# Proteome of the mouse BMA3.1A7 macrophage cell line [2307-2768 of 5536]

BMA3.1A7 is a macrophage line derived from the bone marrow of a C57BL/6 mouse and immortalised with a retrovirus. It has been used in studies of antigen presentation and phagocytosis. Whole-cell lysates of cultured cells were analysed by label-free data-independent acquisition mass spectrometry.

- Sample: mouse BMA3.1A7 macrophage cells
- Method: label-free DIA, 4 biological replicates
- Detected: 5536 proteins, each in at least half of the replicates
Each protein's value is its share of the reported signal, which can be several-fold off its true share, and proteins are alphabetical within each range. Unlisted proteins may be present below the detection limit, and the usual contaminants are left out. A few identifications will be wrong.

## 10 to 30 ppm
Abcd3 (ATP-binding cassette sub-family D member 3); Abi2/Abi1 (Abl interactor 2); Abt1 (Activator of basal transcription 1); Acacb/Acaca (Acetyl-CoA carboxylase 2); Acad8 (Isobutyryl-CoA dehydrogenase, mitochondrial); Acadvl (Very long-chain specific acyl-CoA dehydrogenase, mitochondrial); Acsl1 (Long-chain-fatty-acid--CoA ligase 1); Adgb (Androglobin).
Ado (2-aminoethanethiol dioxygenase); Afg2a (ATPase family gene 2 protein homolog A); Afg3l1 (Mitochondrial inner membrane m-AAA protease component AFG3L1); Agfg2 (Arf-GAP domain and FG repeat-containing protein 2); Akap1 (A-kinase anchor protein 1, mitochondrial); Akt1s1 (Proline-rich AKT1 substrate 1); Alg8 (Dolichyl pyrophosphate Glc1Man9GlcNAc2 alpha-1,3-glucosyltransferase); Alkbh5 (RNA demethylase ALKBH5).
Anapc1 (Anaphase-promoting complex subunit 1); Ankfy1 (Rabankyrin-5); Ankrd17 (Ankyrin repeat domain-containing protein 17); Anxa6 (Annexin A6); Ap1g1 (AP-1 complex subunit gamma-1); Ap2a2 (AP-2 complex subunit alpha-2); Arap1 (Arf-GAP with Rho-GAP domain, ANK repeat and PH domain-containing protein 1); Arfgap1 (ADP-ribosylation factor GTPase-activating protein 1).
Arhgap15 (Rho GTPase-activating protein 15); Arhgef7 (Rho guanine nucleotide exchange factor 7); Arih1 (E3 ubiquitin-protein ligase ARIH1); Arl2 (ADP-ribosylation factor-like protein 2); Armc6 (Armadillo repeat-containing protein 6); Atg3 (Ubiquitin-like-conjugating enzyme ATG3); Atp2a3 (Sarcoplasmic/endoplasmic reticulum calcium ATPase 3); Atp2b1 (Plasma membrane calcium-transporting ATPase 1).
Atp5mk (ATP synthase F(0) complex subunit k, mitochondrial); Atp6ap1 (V-type proton ATPase subunit S1); Atxn2 (Ataxin-2); Atxn3 (Ataxin-3); Auh (Methylglutaconyl-CoA hydratase, mitochondrial); Aurka (Aurora kinase A); Aurkaip1 (Small ribosomal subunit protein mS38); B4galt1 (Beta-1,4-galactosyltransferase 1).
Bag2 (BAG family molecular chaperone regulator 2); Bccip (BRCA2 and CDKN1A-interacting protein); Bcl7b (B-cell CLL/lymphoma 7 protein family member B); Bdh1 (D-beta-hydroxybutyrate dehydrogenase, mitochondrial); Bnip1 (Vesicle transport protein SEC20); C1qb (Complement C1q subcomponent subunit B); C1qc (Complement C1q subcomponent subunit C); Camk2d (Calcium/calmodulin-dependent protein kinase type II subunit delta).
Carhsp1 (Calcium-regulated heat stable protein 1); Carm1 (Histone-arginine methyltransferase CARM1); Cast (Calpastatin); Ccdc137 (Coiled-coil domain-containing protein 137); Ccnd1 (G1/S-specific cyclin-D1); Cdc23 (Cell division cycle protein 23 homolog); Cdc40 (Pre-mRNA-processing factor 17); Cdca8 (Borealin).
Cdk11b (Cyclin-dependent kinase 11B); Cdk5 (Cyclin-dependent kinase 5); Cdk6 (Cyclin-dependent kinase 6); Cdk9 (Cyclin-dependent kinase 9); Cep55 (Centrosomal protein of 55 kDa); Cetn2 (Centrin-2); Chmp2b (Charged multivesicular body protein 2b); Chmp3 (Charged multivesicular body protein 3).
Clasp1 (CLIP-associating protein 1); Clcc1 (Chloride channel CLIC-like protein 1); Clptm1 (Putative lipid scramblase CLPTM1); Cnot9 (CCR4-NOT transcription complex subunit 9); Coa3 (Cytochrome c oxidase assembly factor 3 homolog, mitochondrial); Coasy (Bifunctional coenzyme A synthase); Commd2 (COMM domain-containing protein 2); Commd7 (COMM domain-containing protein 7).
Commd9 (COMM domain-containing protein 9); Cox6a1 (Cytochrome c oxidase subunit 6A1, mitochondrial); Cox7a2 (Cytochrome c oxidase subunit 7A2, mitochondrial); Cpsf2 (Cleavage and polyadenylation specificity factor subunit 2); Cpt2 (Carnitine O-palmitoyltransferase 2, mitochondrial); Crk (Adapter molecule crk); Crtc2 (CREB-regulated transcription coactivator 2); Csrp1 (Cysteine and glycine-rich protein 1).
Ctbp1 (C-terminal-binding protein 1); Ctsl (Procathepsin L); Cttnbp2nl (CTTNBP2 N-terminal-like protein); Cul2 (Cullin-2); Cwf19l1 (CWF19-like protein 1); Cyp20a1 (Cytochrome P450 20A1); Dad1 (Dolichyl-diphosphooligosaccharide--protein glycosyltransferase subunit DAD1); Ddx49 (Probable ATP-dependent RNA helicase DDX49).
Dera (Deoxyribose-phosphate aldolase); Dglucy (D-glutamate cyclase, mitochondrial); Dhx36 (ATP-dependent DNA/RNA helicase DHX36); Diaph2 (Protein diaphanous homolog 2); Dido1 (Death-inducer obliterator 1); Dis3l2 (DIS3-like exonuclease 2); Dlgap5 (Disks large-associated protein 5); Dmap1 (DNA methyltransferase 1-associated protein 1).
Dnaaf5 (Dynein axonemal assembly factor 5); Dnajc19 (Mitochondrial import inner membrane translocase subunit TIM14); Dohh (Deoxyhypusine hydroxylase); Dok1 (Docking protein 1); Dpf2 (Zinc finger protein ubi-d4); Dpp9 (Dipeptidyl peptidase 9); Dpy30 (Protein dpy-30 homolog); Drap1 (Dr1-associated corepressor).
Dtymk (Thymidylate kinase); Dusp3 (Dual specificity protein phosphatase 3); Edc3 (Enhancer of mRNA-decapping protein 3); Eef1akmt4 (EEF1A lysine methyltransferase 4); Ehbp1l1 (EH domain-binding protein 1-like protein 1); Eif2b5 (Translation initiation factor eIF2B subunit epsilon); Elac2 (Zinc phosphodiesterase ELAC protein 2); Elmo2 (Engulfment and cell motility protein 2).
Elp4 (Elongator complex protein 4); Emc4 (ER membrane protein complex subunit 4); Ensa (Alpha-endosulfine); Epb41 (Protein 4.1); Eps15l1 (Epidermal growth factor receptor substrate 15-like 1); Erc1 (ELKS/Rab6-interacting/CAST family member 1); Eri1 (3'-5' exoribonuclease 1); Erlin2 (Erlin-2).
Ermp1 (Endoplasmic reticulum metallopeptidase 1); Ero1b (ERO1-like protein beta); Exosc8 (Exosome complex component RRP43); Exosc9 (Exosome complex component RRP45); Fadd (FAS-associated death domain protein); Faim (Fas apoptotic inhibitory molecule 1); Fam107b (Protein FAM107B); Fcgr1 (High affinity immunoglobulin gamma Fc receptor I).
Fcho2 (F-BAR domain only protein 2); Fdx1 (Adrenodoxin, mitochondrial); Fhod1 (FH1/FH2 domain-containing protein 1); Fmc1 (Protein FMC1 homolog); Foxp1 (Forkhead box protein P1); Fsaf1 (40S small subunit processome assembly factor 1); Fto (Alpha-ketoglutarate-dependent dioxygenase FTO); Fxr2 (RNA-binding protein FXR2).
Fxyd5 (FXYD domain-containing ion transport regulator 5); Fyttd1 (UAP56-interacting factor); Gak (Cyclin-G-associated kinase); Galnt2 (Polypeptide N-acetylgalactosaminyltransferase 2); Galnt7 (N-acetylgalactosaminyltransferase 7); Gga1 (ADP-ribosylation factor-binding protein GGA1); Gga2 (ADP-ribosylation factor-binding protein GGA2); Ggct (Gamma-glutamylcyclotransferase).
Git1 (ARF GTPase-activating protein GIT1); Git2 (ARF GTPase-activating protein GIT2); Gltp (Glycolipid transfer protein); Gmppa (Mannose-1-phosphate guanylyltransferase regulatory subunit alpha); Gng5 (Guanine nucleotide-binding protein G(I)/G(S)/G(O) subunit gamma-5); Gnpnat1 (Glucosamine 6-phosphate N-acetyltransferase); Golga2 (Golgin subfamily A member 2); Golim4 (Golgi integral membrane protein 4).
Golt1b (Vesicle transport protein GOT1B); Gosr2 (Golgi SNAP receptor complex member 2); Gpaa1 (GPI-anchor transamidase component GPAA1); Gpalpp1 (GPALPP motifs-containing protein 1); Gpatch4 (G patch domain-containing protein 4); Gpkow (G-patch domain and KOW motifs-containing protein); Grn (Progranulin); Gtf2b (Transcription initiation factor IIB).
Gtf2e2 (General transcription factor IIE subunit 2); Gtf3c2 (General transcription factor 3C polypeptide 2); Gtf3c5 (General transcription factor 3C polypeptide 5); H1-6 (Histone H1t); Hagh (Hydroxyacylglutathione hydrolase, mitochondrial); Hdac2 (Histone deacetylase 2); Hgh1 (Protein HGH1 homolog); Hgs (Hepatocyte growth factor-regulated tyrosine kinase substrate).
Hip1 (Huntingtin-interacting protein 1); Hspa4l (Heat shock 70 kDa protein 4L); Icam1 (Intercellular adhesion molecule 1); Igsf8 (Immunoglobulin superfamily member 8); Incenp (Inner centromere protein); Inf2 (Inverted formin-2); Ints12 (Integrator complex subunit 12); Irf2bp1 (Interferon regulatory factor 2-binding protein 1).
Irf2bpl (Probable E3 ubiquitin-protein ligase IRF2BPL); Isy1 (Pre-mRNA-splicing factor ISY1 homolog); Jmjd6 (Bifunctional arginine demethylase and lysyl-hydroxylase JMJD6); Kiaa2013 (Uncharacterized protein KIAA2013); Kif2c (Kinesin-like protein KIF2C); Klc1 (Kinesin light chain 1); Knop1 (Lysine-rich nucleolar protein 1); Lactb (Serine beta-lactamase-like protein LACTB, mitochondrial).
Lancl1 (Glutathione S-transferase LANCL1); Las1l (Ribosomal biogenesis protein LAS1L); Ldlr (Low-density lipoprotein receptor); Leng8 (Leukocyte receptor cluster member 8 homolog); Leo1 (RNA polymerase-associated protein LEO1); Lig3 (DNA ligase 3); Lima1 (LIM domain and actin-binding protein 1); Lpcat4 (Lysophospholipid acyltransferase LPCAT4).
Lrch4 (Leucine-rich repeat and calponin homology domain-containing protein 4); Lrrfip2 (Leucine-rich repeat flightless-interacting protein 2); Lss (Lanosterol synthase); Lyrm4 (LYR motif-containing protein 4); Mad1l1 (Mitotic spindle assembly checkpoint protein MAD1); Man1a2 (Mannosyl-oligosaccharide 1,2-alpha-mannosidase IB); Man2b1 (Lysosomal alpha-mannosidase); Man2b2 (Epididymis-specific alpha-mannosidase).
Map4k1 (Mitogen-activated protein kinase kinase kinase kinase 1); Map7d1 (MAP7 domain-containing protein 1); Mapkapk2 (MAP kinase-activated protein kinase 2); Mark2 (Serine/threonine-protein kinase MARK2); Mbd2 (Methyl-CpG-binding domain protein 2); Med25 (Mediator of RNA polymerase II transcription subunit 25); Mef2a (Myocyte-specific enhancer factor 2A); Mettl26 (Methyltransferase-like 26).
Mfsd1 (Lysosomal dipeptide transporter MFSD1); Mknk1 (MAP kinase-interacting serine/threonine-protein kinase 1); Mmtag2 (Multiple myeloma tumor-associated protein 2 homolog); Mocs3 (Adenylyltransferase and sulfurtransferase MOCS3); Morf4l1 (Mortality factor 4-like protein 1); Mpc2 (Mitochondrial pyruvate carrier 2); Mphosph10 (U3 small nucleolar ribonucleoprotein protein MPP10); Mre11 (Double-strand break repair protein MRE11).
Mrfap1 (MORF4 family-associated protein 1); Mrpl10 (Large ribosomal subunit protein uL10m); Mrpl11 (Large ribosomal subunit protein uL11m); Mrpl14 (Large ribosomal subunit protein uL14m); Mrpl18 (Large ribosomal subunit protein uL18m); Mrpl19 (Large ribosomal subunit protein bL19m); Mrpl2 (Large ribosomal subunit protein uL2m); Mrpl22 (Large ribosomal subunit protein uL22m).
Mrpl28 (Large ribosomal subunit protein bL28m); Mrpl45 (Large ribosomal subunit protein mL45); Mrpl55 (Large ribosomal subunit protein mL55); Mrpl9 (Large ribosomal subunit protein bL9m); Mrps11 (Small ribosomal subunit protein uS11m); Mrps2 (Small ribosomal subunit protein uS2m); Mrps21 (Small ribosomal subunit protein bS21m); Mrps24 (Small ribosomal subunit protein uS3m).
Msmo1 (Methylsterol monooxygenase 1); Msra (Mitochondrial peptide methionine sulfoxide reductase); Myd88 (Myeloid differentiation primary response protein MyD88); Myo1d (Unconventional myosin-Id); Myo5a (Unconventional myosin-Va); Naa35 (N-alpha-acetyltransferase 35, NatC auxiliary subunit); Nabp2 (SOSS complex subunit B1); Nadk (NAD kinase).
Napg (Gamma-soluble NSF attachment protein); Napsa (Napsin-A); Nars2 (Asparaginyl-tRNA synthetase); Naxd (ATP-dependent (S)-NAD(P)H-hydrate dehydratase); Ncapd3 (Condensin-2 complex subunit D3); Ncaph (Condensin complex subunit 2); Ncoa3 (Nuclear receptor coactivator 3); Ndc1 (Nucleoporin NDC1).
Ndufa8 (NADH dehydrogenase [ubiquinone] 1 alpha subcomplex subunit 8); Ndufb6 (NADH dehydrogenase [ubiquinone] 1 beta subcomplex subunit 6); Ndufs2 (NADH dehydrogenase [ubiquinone] iron-sulfur protein 2, mitochondrial); Ndufs5 (NADH dehydrogenase [ubiquinone] iron-sulfur protein 5); Ndufs8 (NADH dehydrogenase [ubiquinone] iron-sulfur protein 8, mitochondrial); Ndufv3 (NADH dehydrogenase [ubiquinone] flavoprotein 3, mitochondrial); Nfs1 (Cysteine desulfurase); Nfyb (Nuclear transcription factor Y subunit beta).
Nip7 (60S ribosome subunit biogenesis protein NIP7 homolog); Nit1 (Deaminated glutathione amidase); Nmd3 (60S ribosomal export protein NMD3); Nol9 (Polynucleotide 5'-hydroxyl-kinase NOL9); Nosip (Nitric oxide synthase-interacting protein); Nrp1 (Neuropilin-1); Nsmce2 (E3 SUMO-protein ligase NSE2); Nsun5 (28S rRNA (cytosine-C(5))-methyltransferase).
Ntmt1 (N-terminal Xaa-Pro-Lys N-methyltransferase 1); Nup160 (Nuclear pore complex protein Nup160); Nup188 (Nucleoporin NUP188); Oard1 (ADP-ribose glycohydrolase OARD1); Ogfr (Opioid growth factor receptor); Opa1 (Dynamin-like GTPase OPA1, mitochondrial); Osbp (Oxysterol-binding protein 1); Pacs1 (Phosphofurin acidic cluster sorting protein 1).
Paf1 (RNA polymerase II-associated factor 1 homolog); Pak1ip1 (p21-activated protein kinase-interacting protein 1); Pals2 (Protein PALS2); Parp2 (Poly [ADP-ribose] polymerase 2); Pbrm1 (Protein polybromo-1); Pcbd2 (Pterin-4-alpha-carbinolamine dehydratase 2); Pcid2 (PCI domain-containing protein 2); Pcyox1l (Prenylcysteine oxidase 1-like).
Pcyt1a (Choline-phosphate cytidylyltransferase A); Pdcl3 (Phosducin-like protein 3); Pdk1 ([Pyruvate dehydrogenase (acetyl-transferring)] kinase isozyme 1, mitochondrial); Pea15 (Astrocytic phosphoprotein PEA-15); Peak1 (Inactive tyrosine-protein kinase PEAK1); Pfkm (ATP-dependent 6-phosphofructokinase, muscle type); Pgm2 (Phosphopentomutase); Phax (Phosphorylated adapter RNA export protein).
Phf23 (PHD finger protein 23); Phf8 (Histone lysine demethylase PHF8); Pip4k2b (Phosphatidylinositol 5-phosphate 4-kinase type-2 beta); Pip4k2c (Phosphatidylinositol 5-phosphate 4-kinase type-2 gamma); Plbd2 (Putative phospholipase B-like 2); Plekha2 (Pleckstrin homology domain-containing family A member 2); Plod3 (Multifunctional procollagen lysine hydroxylase and glycosyltransferase LH3); Poldip2 (Polymerase delta-interacting protein 2).
Polr1a (DNA-directed RNA polymerase I subunit RPA1); Polr1b (DNA-directed RNA polymerase I subunit RPA2); Polr1e (DNA-directed RNA polymerase I subunit RPA49); Polr2d (DNA-directed RNA polymerase II subunit RPB4); Polr2i (DNA-directed RNA polymerase II subunit RPB9); Polr3f (DNA-directed RNA polymerase III subunit RPC6); Pop4 (Ribonuclease P protein subunit p29); Ppif (Peptidyl-prolyl cis-trans isomerase F, mitochondrial).
Ppip5k2 (Inositol hexakisphosphate and diphosphoinositol-pentakisphosphate kinase 2); Ppme1 (Protein phosphatase methylesterase 1); Ppp1ca/Ppp1cb/Ppp1cc (Serine/threonine-protein phosphatase PP1-alpha catalytic subunit); Ppp1r8 (Nuclear inhibitor of protein phosphatase 1); Ppp4r3a (Serine/threonine-protein phosphatase 4 regulatory subunit 3A); Ppt1 (Palmitoyl-protein thioesterase 1); Prim1 (DNA primase small subunit); Prkaa1 (5'-AMP-activated protein kinase catalytic subunit alpha-1).
Prkar2a (cAMP-dependent protein kinase type II-alpha regulatory subunit); Prkcd (Protein kinase C delta type); Prmt3 (Protein arginine N-methyltransferase 3); Psap (Prosaposin); Ptp4a1 (Protein tyrosine phosphatase type IVA 1); Ptpn11 (Tyrosine-protein phosphatase non-receptor type 11); Ptpn23 (Tyrosine-protein phosphatase non-receptor type 23); Pus10 (tRNA pseudouridine synthase Pus10).
Q6PIU9 (Uncharacterized protein FLJ45252 homolog); Rab3gap1 (Rab3 GTPase-activating protein catalytic subunit); Rab9a (Ras-related protein Rab-9A); Rabif (Guanine nucleotide exchange factor MSS4); Rassf4 (Ras association domain-containing protein 4); Rbbp5 (Retinoblastoma-binding protein 5); Rbbp6 (E3 ubiquitin-protein ligase RBBP6); Rbm19 (Probable RNA-binding protein 19).
Rbm24/Rbm38 (RNA-binding protein 24); Rbm26 (RNA-binding protein 26); Rbms1 (RNA-binding motif, single-stranded-interacting protein 1); Rbms3/Rbms1 (RNA-binding motif, single-stranded-interacting protein 3); Rbmx (RNA-binding motif protein, X chromosome); Rel (Proto-oncogene c-Rel); Rhot1 (Mitochondrial Rho GTPase 1); Ric8a (Chaperone Ric-8A).
Rif1 (Telomere-associated protein RIF1); Riox1 (Ribosomal oxygenase 1); Rnaseh2a (Ribonuclease H2 subunit A); Rnaseh2c (Ribonuclease H2 subunit C); Rprd1a (Regulation of nuclear pre-mRNA domain-containing protein 1A); Rsrc2 (Arginine/serine-rich coiled-coil protein 2); Runx1 (Runt-related transcription factor 1); Sap130 (Histone deacetylase complex subunit SAP130).
Sap30bp (SAP30-binding protein); Scaf8 (SR-related and CTD-associated factor 8); Scnm1 (Sodium channel modifier 1); Sco1 (Protein SCO1 homolog, mitochondrial); Scpep1 (Retinoid-inducible serine carboxypeptidase); Scrib (Protein scribble homolog); Scyl1 (N-terminal kinase-like protein); Sdhaf4 (Succinate dehydrogenase assembly factor 4, mitochondrial).
Sec23a (Protein transport protein Sec23A); Sec63 (Translocation protein SEC63 homolog); Seh1l (Nucleoporin SEH1); Sel1l (Protein sel-1 homolog 1); Sh3glb1 (Endophilin-B1); Sh3glb2 (Endophilin-B2); Shc1 (SHC-transforming protein 1); Shq1 (Protein SHQ1 homolog).
Shtn1 (Shootin-1); Slc1a4 (Neutral amino acid transporter A); Slc25a10 (Mitochondrial dicarboxylate carrier); Slc31a1 (High affinity copper uptake protein 1); Slc35b2 (Adenosine 3'-phospho 5'-phosphosulfate transporter 1); Smap (Small acidic protein); Smarcb1 (SWI/SNF-related matrix-associated actin-dependent regulator of chromatin subfamily B member 1); Snap23 (Synaptosomal-associated protein 23).
Snrnp40 (U5 small nuclear ribonucleoprotein 40 kDa protein); Snrpc (U1 small nuclear ribonucleoprotein C); Sntb2 (Beta-2-syntrophin); Spag9 (C-Jun-amino-terminal kinase-interacting protein 4); Sptbn1 (Spectrin beta chain, non-erythrocytic 1); Sptlc1 (Serine palmitoyltransferase 1); Sptlc2 (Serine palmitoyltransferase 2); Srfbp1 (Serum response factor-binding protein 1).
Srp19 (Signal recognition particle 19 kDa protein); Srpk2 (SRSF protein kinase 2); Stag2 (Cohesin subunit SA-2); Stam2 (Signal transducing adapter molecule 2); Stk24 (Serine/threonine-protein kinase 24); Stk26/Stk24 (Serine/threonine-protein kinase 26); Stom (Stomatin); Strbp (Spermatid perinuclear RNA-binding protein).
Strn3 (Striatin-3); Sugp1 (SURP and G-patch domain-containing protein 1); Sumf1 (Formylglycine-generating enzyme); Supt7l (STAGA complex 65 subunit gamma); Suz12 (Polycomb protein Suz12); Syk (Tyrosine-protein kinase SYK); Tamm41 (Phosphatidate cytidylyltransferase, mitochondrial); Tbrg4 (FAST kinase domain-containing protein 4).
Tdrkh (Tudor and KH domain-containing protein); Tex10 (Testis-expressed protein 10); Tex264 (Testis-expressed protein 264 homolog); Tfe3 (Transcription factor E3); Thoc5 (THO complex subunit 5 homolog); Thop1 (Thimet oligopeptidase); Tm9sf2 (Transmembrane 9 superfamily member 2); Tma16 (Translation machinery-associated protein 16).
Tmem123 (Porimin); Tmem126a (Transmembrane protein 126A); Tmem160 (Transmembrane protein 160); Tmem30a (Cell cycle control protein 50A); Tmpo (Lamina-associated polypeptide 2, isoforms alpha/zeta); Tmsb4x (Thymosin beta-4); Tmx2 (Thioredoxin-related transmembrane protein 2); Tor1aip2 (Torsin-1A-interacting protein 2).
Tox4 (TOX high mobility group box family member 4); Tp53bp1 (TP53-binding protein 1); Tp53rkb (EKC/KEOPS complex subunit Tp53rkb); Tra2a (Transformer-2 protein homolog alpha); Tradd (Tumor necrosis factor receptor type 1-associated DEATH domain protein); Trappc4 (Trafficking protein particle complex subunit 4); Trim25 (E3 ubiquitin/ISG15 ligase TRIM25); Trim33 (E3 ubiquitin-protein ligase TRIM33).
Trip13 (Pachytene checkpoint protein 2 homolog); Trmt5 (tRNA (guanine(37)-N(1))-methyltransferase); Trpv2 (Transient receptor potential cation channel subfamily V member 2); Tsc22d4 (TSC22 domain family protein 4); Tsg101 (Tumor susceptibility gene 101 protein); Tsr2 (Pre-rRNA-processing protein TSR2 homolog); Txnip (Thioredoxin-interacting protein); Uba3 (NEDD8-activating enzyme E1 catalytic subunit).
Uba5 (Ubiquitin-like modifier-activating enzyme 5); Ube2f (NEDD8-conjugating enzyme UBE2F); Ube2o ((E3-independent) E2 ubiquitin-conjugating enzyme UBE2O); Ubxn7 (UBX domain-containing protein 7); Uck2 (Uridine-cytidine kinase 2); Uprt (Uracil phosphoribosyltransferase homolog); Uqcr10 (Cytochrome b-c1 complex subunit 9); Usp10 (Ubiquitin carboxyl-terminal hydrolase 10).
Usp19 (Ubiquitin carboxyl-terminal hydrolase 19); Usp25 (Ubiquitin carboxyl-terminal hydrolase 25); Usp8 (Ubiquitin carboxyl-terminal hydrolase 8); Utp14b (U3 small nucleolar RNA-associated protein 14 homolog B); Vps16 (Vacuolar protein sorting-associated protein 16 homolog); Vps25 (Vacuolar protein-sorting-associated protein 25); Vps36 (Vacuolar protein-sorting-associated protein 36); Vps4a (Vacuolar protein sorting-associated protein 4A).
Vps51 (Vacuolar protein sorting-associated protein 51 homolog); Wapl (Wings apart-like protein homolog); Washc2 (WASH complex subunit 2); Washc5 (WASH complex subunit 5); Wdfy4 (WD repeat- and FYVE domain-containing protein 4); Wdhd1 (WD repeat and HMG-box DNA-binding protein 1); Wdr55 (WD repeat-containing protein 55); Wdr81 (WD repeat-containing protein 81).
Wnk1 (Serine/threonine-protein kinase WNK1); Wtap (Pre-mRNA-splicing regulator WTAP); Xdh (Xanthine dehydrogenase/oxidase); Yju2 (Splicing factor YJU2); Ykt6 (Synaptobrevin homolog YKT6); Ylpm1 (YLP motif-containing protein 1); Yrdc (Threonylcarbamoyl-AMP synthase); Ythdf3 (YTH domain-containing family protein 3).
Zbtb8os (Protein archease); Zc3h14 (Zinc finger CCCH domain-containing protein 14); Zcchc9 (Zinc finger CCHC domain-containing protein 9); Zmat2 (Zinc finger matrin-type protein 2); Znf638 (Zinc finger protein 638); Znhit6 (Box C/D snoRNA protein 1).